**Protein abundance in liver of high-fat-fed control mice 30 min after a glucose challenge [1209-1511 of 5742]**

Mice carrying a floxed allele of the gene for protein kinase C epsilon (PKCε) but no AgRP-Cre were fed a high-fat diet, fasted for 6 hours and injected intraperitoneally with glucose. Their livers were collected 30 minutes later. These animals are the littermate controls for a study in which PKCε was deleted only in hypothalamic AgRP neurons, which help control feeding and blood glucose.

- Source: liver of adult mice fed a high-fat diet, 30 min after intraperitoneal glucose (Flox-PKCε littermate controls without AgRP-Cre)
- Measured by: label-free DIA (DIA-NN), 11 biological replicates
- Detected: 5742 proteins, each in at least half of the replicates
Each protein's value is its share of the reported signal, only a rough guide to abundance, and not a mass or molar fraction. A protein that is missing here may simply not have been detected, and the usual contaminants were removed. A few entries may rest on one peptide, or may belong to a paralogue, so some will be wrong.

- Snrpd2 – Small nuclear ribonucleoprotein Sm D2 [P62317] — 98 ppm
- Asgr2 – Asialoglycoprotein receptor 2 [P24721] — 98 ppm
- Spcs2 – Signal peptidase complex subunit 2 [Q9CYN2] — 98 ppm
- Abcg2 – Broad substrate specificity ATP-binding cassette transporter ABCG2 [Q7TMS5] — 97 ppm
- Iars2 – Isoleucine--tRNA ligase, mitochondrial [Q8BIJ6] — 97 ppm
- Cyp2c67 — 97 ppm
- Pdhx – Pyruvate dehydrogenase protein X component, mitochondrial [Q8BKZ9] — 97 ppm
- Blvra – Biliverdin reductase A [Q9CY64] — 97 ppm
- Nnmt – Nicotinamide N-methyltransferase [O55239] — 97 ppm
- Eif3l – Eukaryotic translation initiation factor 3 subunit L [Q8QZY1] — 97 ppm
- Mtpn – Myotrophin [P62774] — 97 ppm
- Psmd4 – 26S proteasome non-ATPase regulatory subunit 4 [O35226] — 96 ppm
- Ctss – Cathepsin S [O70370] — 96 ppm
- Eif3d – Eukaryotic translation initiation factor 3 subunit D [O70194] — 96 ppm
- Cdh2 – Cadherin-2 [P15116] — 96 ppm
- Mocs3 – Adenylyltransferase and sulfurtransferase MOCS3 [A2BDX3] — 95 ppm
- Gas2 – Growth arrest-specific protein 2 [P11862] — 95 ppm
- Stard5 – StAR-related lipid transfer protein 5 [Q9EPQ7] — 95 ppm
- Fahd2a – Oxaloacetate tautomerase Fahd2a, mitochondrial [Q3TC72] — 95 ppm
- Ggcx – Vitamin K-dependent gamma-carboxylase [Q9QYC7] — 95 ppm
- Tbcel – Tubulin-specific chaperone cofactor E-like protein [Q8C5W3] — 95 ppm
- Ddb1 – DNA damage-binding protein 1 [Q3U1J4] — 95 ppm
- Tmbim6 – Bax inhibitor 1 [Q9D2C7] — 95 ppm
- Bgn – Biglycan [P28653] — 95 ppm
- Etf1 – Eukaryotic peptide chain release factor subunit 1 [Q8BWY3] — 95 ppm
- Crat – Carnitine O-acetyltransferase [P47934] — 95 ppm
- Dctn2 – Dynactin subunit 2 [Q99KJ8] — 95 ppm
- Gm2a – Ganglioside GM2 activator [Q60648] — 95 ppm
- Pcyox1 – Prenylcysteine oxidase 1 [Q9CQF9] — 94 ppm
- Scly – Selenocysteine lyase [Q9JLI6] — 94 ppm
- Ttc9c – Tetratricopeptide repeat protein 9C [Q810A3] — 94 ppm, detected in 10 of 11
- Lum – Lumican [P51885] — 94 ppm
- Lima1 – LIM domain and actin-binding protein 1 [Q9ERG0] — 94 ppm
- Mcee – Methylmalonyl-CoA epimerase, mitochondrial [Q9D1I5] — 94 ppm
- Tpd52l2 – Tumor protein D54 [Q9CYZ2] — 93 ppm
- Prkar2a – cAMP-dependent protein kinase type II-alpha regulatory subunit [P12367] — 93 ppm
- Ubxn1 – UBX domain-containing protein 1 [Q922Y1] — 93 ppm
- Dctn1 – Dynactin subunit 1 [O08788] — 93 ppm
- Iars1 – Isoleucine--tRNA ligase, cytoplasmic [Q8BU30] — 93 ppm
- Vps35l – VPS35 endosomal protein-sorting factor-like [Q8BWQ6] — 93 ppm
- Sec24a – Protein transport protein Sec24A [Q3U2P1] — 93 ppm
- Sec63 – Translocation protein SEC63 homolog [Q8VHE0] — 93 ppm
- Tmem33 – Transmembrane protein 33 [Q9CR67] — 93 ppm
- Mlycd – Malonyl-CoA decarboxylase, mitochondrial [Q99J39] — 93 ppm
- Ssr3 – Translocon-associated protein subunit gamma [Q9DCF9] — 92 ppm
- Acot4 – Peroxisomal succinyl-coenzyme A thioesterase [Q8BWN8] — 92 ppm
- Snrpg – Small nuclear ribonucleoprotein G [P62309] — 92 ppm
- Mat2a – S-adenosylmethionine synthase isoform type-2 [Q3THS6] — 92 ppm
- Psmd3 – 26S proteasome non-ATPase regulatory subunit 3 [P14685] — 92 ppm
- Prxl2b – Prostamide/prostaglandin F synthase [Q9DB60] — 91 ppm
- Copg1 – Coatomer subunit gamma-1 [Q9QZE5] — 91 ppm
- Mrpl4 – Large ribosomal subunit protein uL4m [Q9DCU6] — 91 ppm
- Ran – GTP-binding nuclear protein Ran [P62827] — 91 ppm
- Timm50 – Mitochondrial import inner membrane translocase subunit TIM50 [Q9D880] — 91 ppm
- Mcfd2 – Multiple coagulation factor deficiency protein 2 homolog [Q8K5B2] — 91 ppm
- Acot2 – Acyl-coenzyme A thioesterase 2, mitochondrial [Q9QYR9] — 91 ppm
- Hacd3 – Very-long-chain (3R)-3-hydroxyacyl-CoA dehydratase 3 [Q8K2C9] — 91 ppm
- Fdps – Farnesyl pyrophosphate synthase [Q920E5] — 91 ppm
- Gnb2 – Guanine nucleotide-binding protein G(I)/G(S)/G(T) subunit beta-2 [P62880] — 91 ppm
- Tfam – Transcription factor A, mitochondrial [P40630] — 91 ppm
- Txnrd2 – Thioredoxin reductase 2, mitochondrial [Q9JLT4] — 90 ppm
- Nudt9 – ADP-ribose pyrophosphatase, mitochondrial [Q8BVU5] — 90 ppm
- Slco1a1 – Solute carrier organic anion transporter family member 1A1 [Q9QXZ6] — 90 ppm
- Lmf1 – Lipase maturation factor 1 [Q3U3R4] — 90 ppm
- Mrps16 – Small ribosomal subunit protein bS16m [Q9CPX7] — 90 ppm
- Atp6v1a – V-type proton ATPase catalytic subunit A [P50516] — 90 ppm
- Arpp19 – cAMP-regulated phosphoprotein 19 [P56212] — 90 ppm
- Erap1 – Endoplasmic reticulum aminopeptidase 1 [Q9EQH2] — 89 ppm
- Gne – Bifunctional UDP-N-acetylglucosamine 2-epimerase/N-acetylmannosamine kinase [Q91WG8] — 89 ppm
- Eif3b – Eukaryotic translation initiation factor 3 subunit B [Q8JZQ9] — 89 ppm
- Dera – Deoxyribose-phosphate aldolase [Q91YP3] — 89 ppm
- Lrg1 — 89 ppm
- Rtcb – RNA-splicing ligase RtcB homolog [Q99LF4] — 89 ppm
- Abce1 – ATP-binding cassette sub-family E member 1 [P61222] — 89 ppm
- Pigr – Polymeric immunoglobulin receptor [O70570] — 88 ppm
- Gpd1l – Glycerol-3-phosphate dehydrogenase 1-like protein [Q3ULJ0] — 88 ppm
- Clic1 – Chloride intracellular channel protein 1 [Q9Z1Q5] — 88 ppm
- Cenpv – Centromere protein V [Q9CXS4] — 88 ppm
- Nudc – Nuclear migration protein nudC [O35685] — 88 ppm
- Cyp8b1 – 7-alpha-hydroxycholest-4-en-3-one 12-alpha-hydroxylase [O88962] — 88 ppm
- Eps8l2 – Epidermal growth factor receptor kinase substrate 8-like protein 2 [Q99K30] — 88 ppm
- Ctnnd1 – Catenin delta-1 [P30999] — 88 ppm
- Acad10 – Acyl-CoA dehydrogenase family member 10 [Q8K370] — 88 ppm
- Alcam – CD166 antigen [Q61490] — 88 ppm
- Ranbp1 – Ran-specific GTPase-activating protein [P34022] — 88 ppm
- Clic4 – Chloride intracellular channel protein 4 [Q9QYB1] — 88 ppm
- Aimp1 – Aminoacyl tRNA synthase complex-interacting multifunctional protein 1 [P31230] — 88 ppm
- Pdcd5 – Programmed cell death protein 5 [P56812] — 88 ppm
- Lhpp – Phospholysine phosphohistidine inorganic pyrophosphate phosphatase [Q9D7I5] — 87 ppm
- Arpc5l – Actin-related protein 2/3 complex subunit 5-like protein [Q9D898] — 87 ppm
- Sec24c — 87 ppm
- Ndufa11 – NADH dehydrogenase [ubiquinone] 1 alpha subcomplex subunit 11 [Q9D8B4] — 87 ppm
- Coro1b – Coronin-1B [Q9WUM3] — 87 ppm
- Atp2a2 – Sarcoplasmic/endoplasmic reticulum calcium ATPase 2 [O55143] — 87 ppm
- Ppcs – Phosphopantothenate--cysteine ligase [Q8VDG5] — 87 ppm
- Nutf2 – Nuclear transport factor 2 [P61971] — 87 ppm
- Pcbd2 – Pterin-4-alpha-carbinolamine dehydratase 2 [Q9CZL5] — 87 ppm
- Ube2k – Ubiquitin-conjugating enzyme E2 K [P61087] — 86 ppm
- 2210016F16Rik — 86 ppm
- Idh3b — 86 ppm
- Mia3 – Transport and Golgi organization protein 1 homolog [Q8BI84] — 86 ppm
- Map4 – Microtubule-associated protein 4 [P27546] — 86 ppm
- Ces2c – Acylcarnitine hydrolase [Q91WG0] — 86 ppm
- Cd36 – Platelet glycoprotein 4 [Q08857] — 85 ppm
- Upb1 – Beta-ureidopropionase [Q8VC97] — 85 ppm
- Atad1 – Outer mitochondrial transmembrane helix translocase [Q9D5T0] — 85 ppm
- Nfu1 – NFU1 iron-sulfur cluster scaffold homolog, mitochondrial [Q9QZ23] — 85 ppm
- Gpam – Glycerol-3-phosphate acyltransferase 1, mitochondrial [Q61586] — 85 ppm
- Lypla2 – Acyl-protein thioesterase 2 [Q9WTL7] — 85 ppm
- Srp68 – Signal recognition particle subunit SRP68 [Q8BMA6] — 85 ppm
- Vps35 – Vacuolar protein sorting-associated protein 35 [Q9EQH3] — 85 ppm
- Myg1 – MYG1 exonuclease [Q9JK81] — 85 ppm
- Ddrgk1 – DDRGK domain-containing protein 1 [Q80WW9] — 85 ppm
- Ap2a2 – AP-2 complex subunit alpha-2 [P17427] — 85 ppm
- Atl3 – Atlastin-3 [Q91YH5] — 84 ppm
- Hsd17b6 – 17-beta-hydroxysteroid dehydrogenase type 6 [Q9R092] — 84 ppm
- Atp11c – Phospholipid-transporting ATPase 11C [Q9QZW0] — 84 ppm
- Hnrnph1 – Heterogeneous nuclear ribonucleoprotein H [O35737] — 84 ppm
- Hspb8 – Heat shock protein beta-8 [Q9JK92] — 84 ppm
- Egfr – Epidermal growth factor receptor [Q01279] — 84 ppm
- Gmps – GMP synthase [glutamine-hydrolyzing] [Q3THK7] — 84 ppm
- Cyp2c55 – Cytochrome P450 2C55 [Q9D816] — 84 ppm
- Get3 – ATPase GET3 [O54984] — 84 ppm
- Sub1 – Activated RNA polymerase II transcriptional coactivator p15 [P11031] — 84 ppm
- Arl6ip1 – ADP-ribosylation factor-like protein 6-interacting protein 1 [Q9JKW0] — 84 ppm
- Capza1 – F-actin-capping protein subunit alpha-1 [P47753] — 83 ppm
- Retsat – All-trans-retinol 13,14-reductase [Q64FW2] — 83 ppm
- Rsu1 – Ras suppressor protein 1 [Q01730] — 83 ppm
- Hpgd – 15-hydroxyprostaglandin dehydrogenase [NAD(+)] [Q8VCC1] — 83 ppm
- Hmgcs1 – Hydroxymethylglutaryl-CoA synthase, cytoplasmic [Q8JZK9] — 83 ppm
- Pdcd4 – Programmed cell death protein 4 [Q61823] — 83 ppm
- Prpf39 – Pre-mRNA-processing factor 39 [Q8K2Z2] — 83 ppm
- Dpysl2 – Dihydropyrimidinase-related protein 2 [O08553] — 83 ppm
- Arfip1 – Arfaptin-1 [G5E8V9] — 83 ppm
- Fuom – Fucose mutarotase [Q8R2K1] — 83 ppm
- Ppp1r7 – Protein phosphatase 1 regulatory subunit 7 [Q3UM45] — 83 ppm
- Timm44 – Mitochondrial import inner membrane translocase subunit TIM44 [O35857] — 83 ppm
- Cyp2b9 – Cytochrome P450 2B9 [P12790] — 83 ppm
- Pdcd6 – Programmed cell death protein 6 [P12815] — 83 ppm
- Sgk2 – Serine/threonine-protein kinase Sgk2 [Q9QZS5] — 83 ppm
- Tmed2 – Transmembrane emp24 domain-containing protein 2 [Q9R0Q3] — 83 ppm
- Sacm1l – Phosphatidylinositol-3-phosphatase SAC1 [Q9EP69] — 82 ppm
- Snrpe – Small nuclear ribonucleoprotein E [P62305] — 82 ppm
- Vtn – Vitronectin [P29788] — 82 ppm
- Coq3 – Ubiquinone biosynthesis O-methyltransferase, mitochondrial [Q8BMS4] — 82 ppm
- Sdhd – Succinate dehydrogenase [ubiquinone] cytochrome b small subunit, mitochondrial [Q9CXV1] — 82 ppm
- Psmd1 – 26S proteasome non-ATPase regulatory subunit 1 [Q3TXS7] — 81 ppm
- Gfus – GDP-L-fucose synthase [P23591] — 81 ppm
- Vnn1 – Pantetheinase [Q9Z0K8] — 81 ppm
- Pdlim5 – PDZ and LIM domain protein 5 [Q8CI51] — 81 ppm
- Cpne3 – Copine-3 [Q8BT60] — 81 ppm
- Matr3 – Matrin-3 [Q8K310] — 81 ppm
- Edf1 – Endothelial differentiation-related factor 1 [Q9JMG1] — 80 ppm
- Kng2 — 80 ppm
- Isg15 – Ubiquitin-like protein ISG15 [Q64339] — 80 ppm
- Capns1 – Calpain small subunit 1 [O88456] — 80 ppm
- Kif21a – Kinesin-like protein KIF21A [Q9QXL2] — 80 ppm
- Chp1 – Calcineurin B homologous protein 1 [P61022] — 80 ppm
- Ubxn4 – UBX domain-containing protein 4 [Q8VCH8] — 80 ppm
- Fdxr – NADPH:adrenodoxin oxidoreductase, mitochondrial [Q61578] — 79 ppm
- Tpp2 – Tripeptidyl-peptidase 2 [Q64514] — 79 ppm
- Snx5 – Sorting nexin-5 [Q9D8U8] — 79 ppm
- S100a11 – Protein S100-A11 [P50543] — 79 ppm
- Psmd5 – 26S proteasome non-ATPase regulatory subunit 5 [Q8BJY1] — 79 ppm
- Sar1a – Small COPII coat GTPase SAR1A [P36536] — 79 ppm
- Hnrnph2 – Heterogeneous nuclear ribonucleoprotein H2 [P70333] — 79 ppm
- Pex5 – Peroxisomal targeting signal 1 receptor [O09012] — 79 ppm
- Tollip – Toll-interacting protein [Q9QZ06] — 79 ppm
- Gmppb – Mannose-1-phosphate guanylyltransferase catalytic subunit beta [Q8BTZ7] — 79 ppm
- Hbbt1 — 79 ppm
- M6pr – Cation-dependent mannose-6-phosphate receptor [P24668] — 79 ppm
- Apmap – Adipocyte plasma membrane-associated protein [Q9D7N9] — 79 ppm
- Elovl5 – Very long chain fatty acid elongase 5 [Q8BHI7] — 79 ppm
- Scarb1 – Scavenger receptor class B member 1 [Q61009] — 79 ppm
- Sigmar1 – Sigma non-opioid intracellular receptor 1 [O55242] — 79 ppm
- Eif4e – Eukaryotic translation initiation factor 4E [P63073] — 79 ppm
- Ssb – Lupus La protein homolog [P32067] — 79 ppm
- Sarnp – SAP domain-containing ribonucleoprotein [Q9D1J3] — 78 ppm
- Mydgf – Myeloid-derived growth factor [Q9CPT4] — 78 ppm
- Lrp1 – Prolow-density lipoprotein receptor-related protein 1 [Q91ZX7] — 78 ppm
- Acot1 – Acyl-coenzyme A thioesterase 1 [O55137] — 78 ppm
- Sf3b2 – Splicing factor 3B subunit 2 [Q3UJB0] — 78 ppm
- Prrc1 – Protein PRRC1 [Q3UPH1] — 78 ppm
- Elavl1 – ELAV-like protein 1 [P70372] — 77 ppm
- Trim28 – Transcription intermediary factor 1-beta [Q62318] — 77 ppm
- Stt3b – Dolichyl-diphosphooligosaccharide--protein glycosyltransferase subunit STT3B [Q3TDQ1] — 77 ppm
- Ptcd3 – Small ribosomal subunit protein mS39 [Q14C51] — 77 ppm
- Eif2s2 – Eukaryotic translation initiation factor 2 subunit 2 [Q99L45] — 77 ppm
- Mical3 – [F-actin]-monooxygenase MICAL3 [Q8CJ19] — 77 ppm, detected in 7 of 11
- Nolc1 – Nucleolar and coiled-body phosphoprotein 1 [E9Q5C9] — 77 ppm
- Col6a1 – Collagen alpha-1(VI) chain [Q04857] — 77 ppm
- Eif3e – Eukaryotic translation initiation factor 3 subunit E [P60229] — 77 ppm
- Acp5 – Tartrate-resistant acid phosphatase type 5 [Q05117] — 77 ppm
- Usp14 – Ubiquitin carboxyl-terminal hydrolase 14 [Q9JMA1] — 77 ppm
- Ufd1 – Ubiquitin recognition factor in ER-associated degradation protein 1 [P70362] — 76 ppm
- Galt – Galactose-1-phosphate uridylyltransferase [Q03249] — 76 ppm
- Apoc4 – Apolipoprotein C-IV [Q61268] — 76 ppm
- Efhd2 – EF-hand domain-containing protein D2 [Q9D8Y0] — 76 ppm
- Urad – 2-oxo-4-hydroxy-4-carboxy-5-ureidoimidazoline decarboxylase [Q283N4] — 76 ppm
- Pfdn5 – Prefoldin subunit 5 [Q9WU28] — 76 ppm
- Osbpl1a – Oxysterol-binding protein-related protein 1 [Q91XL9] — 76 ppm
- Rab5a – Ras-related protein Rab-5A [Q9CQD1] — 76 ppm
- Psmb8 – Proteasome subunit beta type-8 [P28063] — 75 ppm
- Eif2b5 – Translation initiation factor eIF2B subunit epsilon [Q8CHW4] — 75 ppm
- Atg7 – Ubiquitin-like modifier-activating enzyme ATG7 [Q9D906] — 75 ppm
- Tm9sf2 – Transmembrane 9 superfamily member 2 [P58021] — 75 ppm
- Dnm1l – Dynamin-1-like protein [Q8K1M6] — 75 ppm
- Rbks – Ribokinase [Q8R1Q9] — 75 ppm
- Ifi47 — 75 ppm
- Itih2 – Inter-alpha-trypsin inhibitor heavy chain H2 [Q61703] — 75 ppm
- Dhx9 – ATP-dependent RNA helicase A [O70133] — 75 ppm
- Ykt6 – Synaptobrevin homolog YKT6 [Q9CQW1] — 75 ppm
- Tmpo — 75 ppm
- Cdc37 – Hsp90 co-chaperone Cdc37 [Q61081] — 75 ppm
- Cap1 – Adenylyl cyclase-associated protein 1 [P40124] — 75 ppm
- Eif3g – Eukaryotic translation initiation factor 3 subunit G [Q9Z1D1] — 74 ppm
- Ugt1a9 – UDP-glucuronosyltransferase 1A9 [Q62452] — 74 ppm
- Etfrf1 – Electron transfer flavoprotein regulatory factor 1 [Q91V16] — 74 ppm
- Actn1 – Alpha-actinin-1 [Q7TPR4] — 74 ppm
- Bzw1 – eIF5-mimic protein 2 [Q9CQC6] — 74 ppm
- Kdm1a – Lysine-specific histone demethylase 1A [Q6ZQ88] — 74 ppm
- Apoc2 – Apolipoprotein C-II [Q05020] — 74 ppm
- Actb – Actin, cytoplasmic 1 [P60710] — 74 ppm
- Ca1 – Carbonic anhydrase 1 [P13634] — 74 ppm
- Kitl — 74 ppm
- Gsdmd – Gasdermin-D [Q9D8T2] — 74 ppm
- Cops7a – COP9 signalosome complex subunit 7a [Q9CZ04] — 74 ppm
- Eif2a – Eukaryotic translation initiation factor 2A [Q8BJW6] — 73 ppm
- Rdh11 – Retinol dehydrogenase 11 [Q9QYF1] — 73 ppm
- Faf2 – FAS-associated factor 2 [Q3TDN2] — 73 ppm
- Ddx3x – ATP-dependent RNA helicase DDX3X [Q62167] — 73 ppm
- S100a9 – Protein S100-A9 [P31725] — 73 ppm
- Ipo5 – Importin-5 [Q8BKC5] — 73 ppm
- Bag3 – BAG family molecular chaperone regulator 3 [Q9JLV1] — 73 ppm
- Cp – Ceruloplasmin [Q61147] — 73 ppm
- Lsm8 – U6 snRNA-associated Sm-like protein LSm8 [Q6ZWM4] — 73 ppm
- Plin3 – Perilipin-3 [Q9DBG5] — 72 ppm
- Samhd1 – Deoxynucleoside triphosphate triphosphohydrolase SAMHD1 [Q60710] — 72 ppm
- Cgn – Cingulin [P59242] — 72 ppm
- Cpsf6 – Cleavage and polyadenylation specificity factor subunit 6 [Q6NVF9] — 72 ppm
- Hnrnpc – Heterogeneous nuclear ribonucleoproteins C1/C2 [Q9Z204] — 72 ppm
- Gorasp2 – Golgi reassembly-stacking protein 2 [Q99JX3] — 72 ppm
- Nop56 – Nucleolar protein 56 [Q9D6Z1] — 72 ppm
- Sirt3 – NAD-dependent protein deacetylase sirtuin-3 [Q8R104] — 72 ppm
- Slc9a3r2 — 72 ppm
- Ssbp1 – Single-stranded DNA-binding protein, mitochondrial [Q9CYR0] — 72 ppm
- Rbp1 – Retinol-binding protein 1 [Q00915] — 72 ppm
- H2-Q10 – H-2 class I histocompatibility antigen, Q10 alpha chain [P01898] — 72 ppm
- Sugct – Succinyl-CoA:glutarate CoA-transferase [Q7TNE1] — 72 ppm
- Ftl2 — 71 ppm
- Mocs1 – Molybdenum cofactor biosynthesis protein 1 [Q5RKZ7] — 71 ppm
- Dtx3l – E3 ubiquitin-protein ligase DTX3L [Q3UIR3] — 71 ppm
- Mars1 – Methionine--tRNA ligase, cytoplasmic [Q68FL6] — 71 ppm
- Cab39 – Calcium-binding protein 39 [Q06138] — 71 ppm
- Pmpca – Mitochondrial-processing peptidase subunit alpha [Q9DC61] — 71 ppm
- Upf1 – Regulator of nonsense transcripts 1 [Q9EPU0] — 71 ppm
- Pdap1 – 28 kDa heat- and acid-stable phosphoprotein [Q3UHX2] — 71 ppm
- Atg3 – Ubiquitin-like-conjugating enzyme ATG3 [Q9CPX6] — 71 ppm
- Fus – RNA-binding protein FUS [P56959] — 71 ppm
- Apol7c — 71 ppm, detected in 8 of 11
- Pcna – Proliferating cell nuclear antigen [P17918] — 71 ppm
- Csk – Tyrosine-protein kinase CSK [P41241] — 71 ppm
- U2af2 – Splicing factor U2AF 65 kDa subunit [P26369] — 70 ppm
- Tmem11 – Transmembrane protein 11, mitochondrial [Q8BK08] — 70 ppm
- Aox1 – Aldehyde oxidase 1 [O54754] — 70 ppm
- Pmpcb – Mitochondrial-processing peptidase subunit beta [Q9CXT8] — 70 ppm
- Selenoo – Protein adenylyltransferase SelO, mitochondrial [Q9DBC0] — 70 ppm
- Pex19 – Peroxisomal biogenesis factor 19 [Q8VCI5] — 70 ppm
- Cldn3 – Claudin-3 [Q9Z0G9] — 70 ppm
- Uchl3 – Ubiquitin carboxyl-terminal hydrolase isozyme L3 [Q9JKB1] — 70 ppm
- Acss3 – Acyl-CoA synthetase short-chain family member 3, mitochondrial [Q14DH7] — 69 ppm
- Uchl5 – Ubiquitin carboxyl-terminal hydrolase isozyme L5 [Q9WUP7] — 69 ppm
- Agpat3 – 1-acyl-sn-glycerol-3-phosphate acyltransferase gamma [Q9D517] — 69 ppm
- Acnat1 – Acyl-coenzyme A amino acid N-acyltransferase 1 [A2AKK5] — 69 ppm
- Tpr – Nucleoprotein TPR [F6ZDS4] — 69 ppm
- Capn2 – Calpain-2 catalytic subunit [O08529] — 69 ppm
- Septin9 – Septin-9 [Q80UG5] — 69 ppm
- Ppp1ca – Serine/threonine-protein phosphatase PP1-alpha catalytic subunit [P62137] — 69 ppm
- Trmt112 – Multifunctional methyltransferase subunit TRM112-like protein [Q9DCG9] — 69 ppm
- Fxn – Frataxin, mitochondrial [O35943] — 68 ppm
- Mapre1 – Microtubule-associated protein RP/EB family member 1 [Q61166] — 68 ppm
- Rhoa – Transforming protein RhoA [Q9QUI0] — 68 ppm
- Rab5b – Ras-related protein Rab-5B [P61021] — 68 ppm
- Arl8b – ADP-ribosylation factor-like protein 8B [Q9CQW2] — 68 ppm
- Rer1 – Protein RER1 [Q9CQU3] — 68 ppm
- Ube2i – SUMO-conjugating enzyme UBC9 [P63280] — 68 ppm
- U2af1 – Splicing factor U2AF 35 kDa subunit [Q9D883] — 68 ppm
- Uggt1 – UDP-glucose:glycoprotein glucosyltransferase 1 [Q6P5E4] — 68 ppm
- Ambp – Protein AMBP [Q07456] — 68 ppm
- Bpgm – Bisphosphoglycerate mutase [P15327] — 68 ppm
- Ergic1 – Endoplasmic reticulum-Golgi intermediate compartment protein 1 [Q9DC16] — 68 ppm
- Sntb1 – Beta-1-syntrophin [Q99L88] — 68 ppm
- Nomo1 – BOS complex subunit NOMO1 [Q6GQT9] — 68 ppm
- Pacsin2 – Protein kinase C and casein kinase substrate in neurons protein 2 [Q9WVE8] — 68 ppm
- Lmnb1 – Lamin-B1 [P14733] — 68 ppm
- Mcts1 – Malignant T-cell-amplified sequence 1 [Q9DB27] — 68 ppm
- Tln2 – Talin-2 [Q71LX4] — 67 ppm
- Mycbp – c-Myc-binding protein [Q9EQS3] — 67 ppm
- Dbnl – Drebrin-like protein [Q62418] — 67 ppm
- Lin7a – Protein lin-7 homolog A [Q8JZS0] — 67 ppm
- Poldip2 – Polymerase delta-interacting protein 2 [Q91VA6] — 67 ppm
- Snrpa – U1 small nuclear ribonucleoprotein A [Q62189] — 67 ppm
- Eif5b – Eukaryotic translation initiation factor 5B [Q05D44] — 67 ppm